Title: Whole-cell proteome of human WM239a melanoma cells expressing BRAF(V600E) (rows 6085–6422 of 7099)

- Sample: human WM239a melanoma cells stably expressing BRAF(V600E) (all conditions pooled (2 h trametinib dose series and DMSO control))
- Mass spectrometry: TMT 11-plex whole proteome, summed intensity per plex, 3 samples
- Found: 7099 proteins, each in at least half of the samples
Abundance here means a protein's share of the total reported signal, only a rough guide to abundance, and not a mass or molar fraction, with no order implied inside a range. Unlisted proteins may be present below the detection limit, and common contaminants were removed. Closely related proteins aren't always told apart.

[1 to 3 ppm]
Gene	Accession	Protein name
ACD	Q96AP0	Adrenocortical dysplasia protein homolog
ACOX3	O15254	Peroxisomal acyl-coenzyme A oxidase 3
ACTR1B	P42025	Beta-centractin
ADAT2	Q7Z6V5	tRNA-specific adenosine deaminase 2
ADD2	P35612	Beta-adducin
AGGF1	Q8N302	Angiogenic factor with G patch and FHA domains 1
AHNAK2	Q8IVF2	Protein AHNAK2
ALG10B/ALG10	Q5I7T1	Dol-P-Glc:Glc(2)Man(9)GlcNAc(2)-PP-Dol alpha-1,2-glucosyltransferase
ALG12	Q9BV10	Dol-P-Man:Man(7)GlcNAc(2)-PP-Dol alpha-1,6-mannosyltransferase
ALG2	Q9H553	Alpha-1,3/1,6-mannosyltransferase ALG2
ALKBH1	Q13686	Nucleic acid dioxygenase ALKBH1
ALKBH2	Q6NS38	DNA oxidative demethylase ALKBH2
ALS2	Q96Q42	Alsin
AMZ2	Q86W34	Archaemetzincin-2
ANKRD10	Q9NXR5	Ankyrin repeat domain-containing protein 10
ANKRD46	Q86W74	Ankyrin repeat domain-containing protein 46
AP4M1	O00189	AP-4 complex subunit mu-1
APH1A	Q96BI3	Gamma-secretase subunit APH-1A
ARL14EP	Q8N8R7	ARL14 effector protein
ATG4C	Q96DT6	Cysteine protease ATG4C
ATN1	P54259	Atrophin-1
ATRIP	Q8WXE1	ATR-interacting protein
ATXN1L	P0C7T5	Ataxin-1-like
BANP	Q8N9N5	Protein BANP
BCL2L12	Q9HB09	Bcl-2-like protein 12
BIRC5	O15392	Baculoviral IAP repeat-containing protein 5
BLZF1	Q9H2G9	Golgin-45
BRCA1	P38398	Breast cancer type 1 susceptibility protein
C17orf75	Q9HAS0	Protein Njmu-R1
C19orf47	Q8N9M1	Uncharacterized protein C19orf47
C1orf43	Q9BWL3	Protein C1orf43
C2CD2L	O14523	Phospholipid transfer protein C2CD2L
C6orf47	O95873	Uncharacterized protein C6orf47
CALCOCO1	Q9P1Z2	Calcium-binding and coiled-coil domain-containing protein 1
CAMK2G	Q13555	Calcium/calmodulin-dependent protein kinase type II subunit gamma
CASP2	P42575	Caspase-2
CASP8AP2	Q9UKL3	CASP8-associated protein 2
CDC42EP3	Q9UKI2	Cdc42 effector protein 3
CDC42EP4	Q9H3Q1	Cdc42 effector protein 4
CDCA2	Q69YH5	Cell division cycle-associated protein 2
CENPC	Q03188	Centromere protein C
CENPK	Q9BS16	Centromere protein K
CEP95	Q96GE4	Centrosomal protein of 95 kDa
CFI	P05156	Complement factor I
CIC	Q96RK0	Protein capicua homolog
CIR1	Q86X95	Corepressor interacting with RBPJ 1
CKB	P12277	Creatine kinase B-type
CLDND1	Q9NY35	Claudin domain-containing protein 1
CLIC2	O15247	Chloride intracellular channel protein 2
CLN8	Q9UBY8	Protein CLN8
CMPK2	Q5EBM0	UMP-CMP kinase 2, mitochondrial
CNOT6L	Q96LI5	CCR4-NOT transcription complex subunit 6-like
CNTNAP3/CNTNAP3B	Q9BZ76	Contactin-associated protein-like 3
COL18A1	P39060	Collagen alpha-1(XVIII) chain
CRADD	P78560	Death domain-containing protein CRADD
CRYAB	P02511	Alpha-crystallin B chain
CWF19L2	Q2TBE0	CWF19-like protein 2
CXADR	P78310	Coxsackievirus and adenovirus receptor
CXXC5	Q7LFL8	CXXC-type zinc finger protein 5
CYB5R4	Q7L1T6	Cytochrome b5 reductase 4
CYBA	P13498	Cytochrome b-245 light chain
CYLD	Q9NQC7	Ubiquitin carboxyl-terminal hydrolase CYLD
CYP2J2	P51589	Cytochrome P450 2J2
CYTH1	Q15438	Cytohesin-1
CYTH2	Q99418	Cytohesin-2
DAGLB	Q8NCG7	Diacylglycerol lipase-beta
DCAF6	Q58WW2	DDB1- and CUL4-associated factor 6
DCP2	Q8IU60	m7GpppN-mRNA hydrolase
DCUN1D3	Q8IWE4	DCN1-like protein 3
DENND1A	Q8TEH3	DENN domain-containing protein 1A
DENND6A	Q8IWF6	Protein DENND6A
DIRAS1	O95057	GTP-binding protein Di-Ras1
DIS3L	Q8TF46	DIS3-like exonuclease 1
DNLZ	Q5SXM8	DNL-type zinc finger protein
DOCK11	Q5JSL3	Dedicator of cytokinesis protein 11
DUSP10	Q9Y6W6	Dual specificity protein phosphatase 10
DUSP11	O75319	RNA/RNP complex-1-interacting phosphatase
E4F1	Q66K89	Transcription factor E4F1
EGR1	P18146	Early growth response protein 1
ENTPD5	O75356	Nucleoside diphosphate phosphatase ENTPD5
EPC2	Q52LR7	Enhancer of polycomb homolog 2
EVI2B	P34910	Protein EVI2B
EXD2	Q9NVH0	Exonuclease 3'-5' domain-containing protein 2
EZH1	Q92800	Histone-lysine N-methyltransferase EZH1
FAM234B	A2RU67	Protein FAM234B
FBXL6	Q8N531	F-box/LRR-repeat protein 6
FBXO21	O94952	F-box only protein 21
FBXO5	Q9UKT4	F-box only protein 5
FGF1	P05230	Fibroblast growth factor 1
FHIP2B	Q86V87	FHF complex subunit HOOK-interacting protein 2B
FIRRM	Q9NSG2	FIGNL1-interacting regulator of recombination and mitosis
FLI1	Q01543	Friend leukemia integration 1 transcription factor
FLVCR1	Q9Y5Y0	Choline/ethanolamine transporter FLVCR1
FLYWCH1	Q4VC44	FLYWCH-type zinc finger-containing protein 1
GBP1	P32455	Guanylate-binding protein 1
GFPT2	O94808	Glutamine--fructose-6-phosphate aminotransferase [isomerizing] 2
GINS2	Q9Y248	DNA replication complex GINS protein PSF2
GLUL	P15104	Glutamine synthetase
GNA12	Q03113	Guanine nucleotide-binding protein subunit alpha-12
GPATCH1	Q9BRR8	G patch domain-containing protein 1
GPRIN3	Q6ZVF9	G protein-regulated inducer of neurite outgrowth 3
GRIK2	Q13002	Glutamate receptor ionotropic, kainate 2
GRK6	P43250	G protein-coupled receptor kinase 6
GTF3A	Q92664	Transcription factor IIIA
GTF3C6	Q969F1	General transcription factor 3C polypeptide 6
GTPBP3	Q969Y2	5-taurinomethyluridine-[tRNA] synthase subunit GTPB3, mitochondrial
HAUS4	Q9H6D7	HAUS augmin-like complex subunit 4
HAUS6	Q7Z4H7	HAUS augmin-like complex subunit 6
HDDC3	Q8N4P3	Guanosine-3',5'-bis(diphosphate) 3'-pyrophosphohydrolase MESH1
HECTD4	Q9Y4D8	Probable E3 ubiquitin-protein ligase HECTD4
HERPUD2	Q9BSE4	Homocysteine-responsive endoplasmic reticulum-resident ubiquitin-like domain member 2 protein
HGSNAT	Q68CP4	Heparan-alpha-glucosaminide N-acetyltransferase
HIF1AN	Q9NWT6	Hypoxia-inducible factor 1-alpha inhibitor
HLA-B	P01889	HLA class I histocompatibility antigen, B alpha chain
HMOX1	P09601	Heme oxygenase 1
HOMER3	Q9NSC5	Homer protein homolog 3
HOXB4	P17483	Homeobox protein Hox-B4
HSD17B8	Q92506	(3R)-3-hydroxyacyl-CoA dehydrogenase
HSPA12A	O43301	Heat shock 70 kDa protein 12A
ICMT	O60725	Protein-S-isoprenylcysteine O-methyltransferase
ILRUN	Q9H6K1	Protein ILRUN
ING3	Q9NXR8	Inhibitor of growth protein 3
ING4	Q9UNL4	Inhibitor of growth protein 4
IP6K1	Q92551	Inositol hexakisphosphate kinase 1
ITPKC	Q96DU7	Inositol-trisphosphate 3-kinase C
JARID2	Q92833	Protein Jumonji
JUND	P17535	Transcription factor JunD
KATNA1	O75449	Katanin p60 ATPase-containing subunit A1
KDM4B	O94953	Lysine-specific demethylase 4B
KDM6A	O15550	Lysine-specific demethylase 6A
KIAA1671	Q9BY89	Uncharacterized protein KIAA1671
KIF13A	Q9H1H9	Kinesin-like protein KIF13A
KLHL9	Q9P2J3	Kelch-like protein 9
KMT2C	Q8NEZ4	Histone-lysine N-methyltransferase 2C
KMT2D	O14686	Histone-lysine N-methyltransferase 2D
KRIT1	O00522	Krev interaction trapped protein 1
KXD1	Q9BQD3	KxDL motif-containing protein 1
KYAT1	Q16773	Kynurenine--oxoglutarate transaminase 1
LAMTOR4	Q0VGL1	Ragulator complex protein LAMTOR4
LATS1	O95835	Serine/threonine-protein kinase LATS1
LETMD1	Q6P1Q0	LETM1 domain-containing protein 1
LIN54	Q6MZP7	Protein lin-54 homolog
LIX1L	Q8IVB5	LIX1-like protein
LPIN2	Q92539	Phosphatidate phosphatase LPIN2
LRCH2	Q5VUJ6	Leucine-rich repeat and calponin homology domain-containing protein 2
LRP12	Q9Y561	Low-density lipoprotein receptor-related protein 12
LRRC8D	Q7L1W4	Volume-regulated anion channel subunit LRRC8D
LZTR1	Q8N653	Leucine-zipper-like transcriptional regulator 1
MAP4K3	Q8IVH8	Mitogen-activated protein kinase kinase kinase kinase 3
MBOAT2	Q6ZWT7	Membrane-bound glycerophospholipid O-acyltransferase 2
MCRIP2	Q9BUT9	MAPK regulated corepressor interacting protein 2
MED13	Q9UHV7	Mediator of RNA polymerase II transcription subunit 13
MED31	Q9Y3C7	Mediator of RNA polymerase II transcription subunit 31
MEF2A	Q02078	Myocyte-specific enhancer factor 2A
MLX	Q9UH92	Max-like protein X
MMP16	P51512	Matrix metalloproteinase-16
MOB3A	Q96BX8	MOB kinase activator 3A
MON1A	Q86VX9	Vacuolar fusion protein MON1 homolog A
MOXD1	Q6UVY6	DBH-like monooxygenase protein 1
MRM2	Q9UI43	rRNA methyltransferase 2, mitochondrial
MTERF1	Q99551	Transcription termination factor 1, mitochondrial
MTFR1L	Q9H019	Mitochondrial fission regulator 1-like
MTG2	Q9H4K7	Mitochondrial ribosome-associated GTPase 2
MTMR14	Q8NCE2	Phosphatidylinositol-3,5-bisphosphate 3-phosphatase MTMR14
NAF1	Q96HR8	H/ACA ribonucleoprotein complex non-core subunit NAF1
NAP1L5	Q96NT1	Nucleosome assembly protein 1-like 5
NAT1	P18440	Arylamine N-acetyltransferase 1
NCALD	P61601	Neurocalcin-delta
NCOA3	Q9Y6Q9	Nuclear receptor coactivator 3
NFATC1	O95644	Nuclear factor of activated T-cells, cytoplasmic 1
NFIX	Q14938	Nuclear factor 1 X-type
NIPA1	Q7RTP0	Magnesium transporter NIPA1
NOCT	Q9UK39	Nocturnin
NPHP3	Q7Z494	Nephrocystin-3
NSMAF	Q92636	Protein FAN
NUDT4B	A0A024RBG1	Diphosphoinositol polyphosphate phosphohydrolase NUDT4B
NUDT8	Q8WV74	Mitochondrial coenzyme A diphosphatase NUDT8
NUFIP1	Q9UHK0	FMR1-interacting protein NUFIP1
OBI1	Q5W0B1	ORC ubiquitin ligase 1
OSBPL11	Q9BXB4	Oxysterol-binding protein-related protein 11
OSBPL2	Q9H1P3	Oxysterol-binding protein-related protein 2
PABIR2	Q7Z309	PABIR family member 2
PALLD	Q8WX93	Palladin
PBX2	P40425	Pre-B-cell leukemia transcription factor 2
PCTP	Q9UKL6	Phosphatidylcholine transfer protein
PDK2	Q15119	[Pyruvate dehydrogenase (acetyl-transferring)] kinase isozyme 2, mitochondrial
PDLIM2	Q96JY6	PDZ and LIM domain protein 2
PEDS1	A5PLL7	Plasmanylethanolamine desaturase 1
PFKFB4	Q16877	6-phosphofructo-2-kinase/fructose-2,6-bisphosphatase 4
PGAP6	Q9HCN3	Post-GPI attachment to proteins factor 6
PHF12	Q96QT6	PHD finger protein 12
PHKG2	P15735	Phosphorylase b kinase gamma catalytic chain, liver/testis isoform
PI4K2B	Q8TCG2	Phosphatidylinositol 4-kinase type 2-beta
PIGU	Q9H490	GPI-anchor transamidase component PIGU
PITPNC1	Q9UKF7	Cytoplasmic phosphatidylinositol transfer protein 1
PJA2	O43164	E3 ubiquitin-protein ligase Praja-2
PKNOX2	Q96KN3	Homeobox protein PKNOX2
PLCB4	Q15147	1-phosphatidylinositol 4,5-bisphosphate phosphodiesterase beta-4
PLEKHA3	Q9HB20	Pleckstrin homology domain-containing family A member 3
PLEKHG3	A1L390	Pleckstrin homology domain-containing family G member 3
PMAIP1	Q13794	Phorbol-12-myristate-13-acetate-induced protein 1
PNISR	Q8TF01	Arginine/serine-rich protein PNISR
PNPLA2	Q96AD5	Patatin-like phospholipase domain-containing protein 2
PNPLA8	Q9NP80	Calcium-independent phospholipase A2-gamma
POLE2	P56282	DNA polymerase epsilon subunit 2
POLR3H	Q9Y535	DNA-directed RNA polymerase III subunit RPC8
POLR3K	Q9Y2Y1	DNA-directed RNA polymerase III subunit RPC10
POM121C	A8CG34	Nuclear envelope pore membrane protein POM 121C
PPCDC	Q96CD2	Phosphopantothenoylcysteine decarboxylase
PPHLN1	Q8NEY8	Periphilin-1
PPP1R12B	O60237	Protein phosphatase 1 regulatory subunit 12B
PPP2R3C	Q969Q6	Serine/threonine-protein phosphatase 2A regulatory subunit B'' subunit gamma
PRELID1	Q9Y255	PRELI domain-containing protein 1, mitochondrial
PRELID3B	Q9Y3B1	PRELI domain containing protein 3B
PRKCE	Q02156	Protein kinase C epsilon type
PRKG2	Q13237	cGMP-dependent protein kinase 2
PROCR	Q9UNN8	Endothelial protein C receptor
PROS1	P07225	Vitamin K-dependent protein S
PRXL2B	Q8TBF2	Prostamide/prostaglandin F synthase
PTOV1	Q86YD1	Prostate tumor-overexpressed gene 1 protein
PTS	Q03393	6-pyruvoyl tetrahydrobiopterin synthase
PUS10	Q3MIT2	tRNA pseudouridine synthase Pus10
PYGO2	Q9BRQ0	Pygopus homolog 2
RAB28	P51157	Ras-related protein Rab-28
RABL2B/RABL2A	Q9UNT1	Rab-like protein 2B
RAD17	O75943	Cell cycle checkpoint protein RAD17
RANBP6	O60518	Ran-binding protein 6
RASAL2	Q9UJF2	Ras GTPase-activating protein nGAP
RBMS3	Q6XE24	RNA-binding motif, single-stranded-interacting protein 3
RBSN	Q9H1K0	Rabenosyn-5
RC3H1	Q5TC82	Roquin-1
RCAN1	P53805	Calcipressin-1
RIDA	P52758	2-iminobutanoate/2-iminopropanoate deaminase
RIN3	Q8TB24	Ras and Rab interactor 3
RNASEH1	O60930	Ribonuclease H1
RNF128	Q8TEB7	E3 ubiquitin-protein ligase RNF128
RNF157	Q96PX1	E3 ubiquitin ligase RNF157
RNF185	Q96GF1	E3 ubiquitin-protein ligase RNF185
RNF41	Q9H4P4	E3 ubiquitin-protein ligase NRDP1
RNF5	Q99942	E3 ubiquitin-protein ligase RNF5
RNF7	Q9UBF6	RING-box protein 2
RPGR	Q92834	X-linked retinitis pigmentosa GTPase regulator
RTL8C/RTL8A/RTL8B	A6ZKI3	Retrotransposon Gag-like protein 8C
RUFY2	Q8WXA3	RUN and FYVE domain-containing protein 2
SASS6	Q6UVJ0	Spindle assembly abnormal protein 6 homolog
SAV1	Q9H4B6	Protein salvador homolog 1
SCD5	Q86SK9	Stearoyl-CoA desaturase 5
SCUBE3	Q8IX30	Signal peptide, CUB and EGF-like domain-containing protein 3
SELENOO	Q9BVL4	Protein adenylyltransferase SelO, mitochondrial
SELENOT	P62341	Thioredoxin reductase-like selenoprotein T
SETMAR	Q53H47	Histone-lysine N-methyltransferase SETMAR
SFXN4	Q6P4A7	Sideroflexin-4
SH2D1B	O14796	SH2 domain-containing protein 1B
SHB	Q15464	SH2 domain-containing adapter protein B
SIKE1	Q9BRV8	Suppressor of IKBKE 1
SKP2	Q13309	S-phase kinase-associated protein 2
SLC19A2	O60779	Thiamine transporter 1
SLC20A2	Q08357	Sodium-dependent phosphate transporter 2
SLC25A44	Q96H78	Solute carrier family 25 member 44
SLC39A3	Q9BRY0	Zinc transporter ZIP3
SLC9A7	Q96T83	Sodium/hydrogen exchanger 7
SMIM13	P0DJ93	Small integral membrane protein 13
SMYD2	Q9NRG4	N-lysine methyltransferase SMYD2
SMYD4	Q8IYR2	Protein-lysine N-methyltransferase SMYD4
SNX15	Q9NRS6	Sorting nexin-15
SPATA20	Q8TB22	Spermatogenesis-associated protein 20
SPRED2	Q7Z698	Sprouty-related, EVH1 domain-containing protein 2
STARD4	Q96DR4	StAR-related lipid transfer protein 4
STMN3	Q9NZ72	Stathmin-3
SUFU	Q9UMX1	Suppressor of fused homolog
SUPT7L	O94864	STAGA complex 65 subunit gamma
SYNGR2	O43760	Synaptogyrin-2
SYNJ2	O15056	Synaptojanin-2
TACC2	O95359	Transforming acidic coiled-coil-containing protein 2
TCF3	P15923	Transcription factor E2-alpha
TDG	Q13569	G/T mismatch-specific thymine DNA glycosylase
TECPR1	Q7Z6L1	Tectonin beta-propeller repeat-containing protein 1
TECPR2	O15040	Tectonin beta-propeller repeat-containing protein 2
TEFM	Q96QE5	Transcription elongation factor, mitochondrial
TFAP2C	Q92754	Transcription factor AP-2 gamma
TFDP1	Q14186	Transcription factor Dp-1
TGDS	O95455	dTDP-D-glucose 4,6-dehydratase
TGFBR2	P37173	TGF-beta receptor type-2
TIMP2	P16035	Metalloproteinase inhibitor 2
TLCD3A	Q8TBR7	TLC domain-containing protein 3A
TLE3	Q04726	Transducin-like enhancer protein 3
TMEM160	Q9NX00	Transmembrane protein 160
TMEM161B	Q8NDZ6	Transmembrane protein 161B
TMEM259	Q4ZIN3	Membralin
TMEM268	Q5VZI3	Transmembrane protein 268
TMEM35B	Q8NCS4	Transmembrane protein 35B
TMLHE	Q9NVH6	Trimethyllysine dioxygenase, mitochondrial
TNFRSF10D	Q9UBN6	Tumor necrosis factor receptor superfamily member 10D
TNRC18	O15417	Trinucleotide repeat-containing gene 18 protein
TPCN1	Q9ULQ1	Two pore channel protein 1
TRAF3	Q13114	TNF receptor-associated factor 3
TRIM13	O60858	E3 ubiquitin-protein ligase TRIM13
TRMT10A	Q8TBZ6	tRNA methyltransferase 10 homolog A
TRMT61B	Q9BVS5	tRNA (adenine(58)-N(1))-methyltransferase, mitochondrial
TSC1	Q92574	Hamartin
TSEN54	Q7Z6J9	tRNA-splicing endonuclease subunit Sen54
TSPAN7	P41732	Tetraspanin-7
TSPAN9	O75954	Tetraspanin-9
TTK	P33981	Dual specificity protein kinase TTK
TYK2	P29597	Non-receptor tyrosine-protein kinase TYK2
UBAC1	Q9BSL1	Ubiquitin-associated domain-containing protein 1
UBXN8	O00124	UBX domain-containing protein 8
ULK3	Q6PHR2	Serine/threonine-protein kinase ULK3
UMAD1	C9J7I0	UBAP1-MVB12-associated (UMA)-domain containing protein 1
UNC119	Q13432	Protein unc-119 homolog A
UNC13B	O14795	Protein unc-13 homolog B
UNG	P13051	Uracil-DNA glycosylase
UQCC3	Q6UW78	Ubiquinol-cytochrome-c reductase complex assembly factor 3
UQCC4	Q4G0I0	Ubiquinol-cytochrome c reductase complex assembly factor 4
USP20	Q9Y2K6	Ubiquitin carboxyl-terminal hydrolase 20
USP28	Q96RU2	Ubiquitin carboxyl-terminal hydrolase 28
USP33	Q8TEY7	Ubiquitin carboxyl-terminal hydrolase 33
USP46	P62068	Ubiquitin carboxyl-terminal hydrolase 46
VGLL4	Q14135	Transcription cofactor vestigial-like protein 4
VHL	P40337	von Hippel-Lindau disease tumor suppressor
WDR59	Q6PJI9	GATOR2 complex protein WDR59
WDR83	Q9BRX9	WD repeat domain-containing protein 83
WDTC1	Q8N5D0	WD and tetratricopeptide repeats protein 1
WIPF2	Q8TF74	WAS/WASL-interacting protein family member 2
ZBTB21	Q9ULJ3	Zinc finger and BTB domain-containing protein 21
ZCRB1	Q8TBF4	Zinc finger CCHC-type and RNA-binding motif-containing protein 1
ZFAND3	Q9H8U3	AN1-type zinc finger protein 3
ZMIZ2	Q8NF64	Zinc finger MIZ domain-containing protein 2
ZMYM1	Q5SVZ6	Zinc finger MYM-type protein 1
ZMYM2	Q9UBW7	Zinc finger MYM-type protein 2
ZNF217	O75362	Zinc finger protein 217
ZNF277	Q9NRM2	Zinc finger protein 277
ZNF316	A6NFI3	Zinc finger protein 316
ZNF507	Q8TCN5	Zinc finger protein 507
ZNF697	Q5TEC3	Zinc finger protein 697
ZNF703	Q9H7S9	Zinc finger protein 703
ZNF732/ZNF595/ZNF519	B4DXR9	Zinc finger protein 732
ZNF768	Q9H5H4	Zinc finger protein 768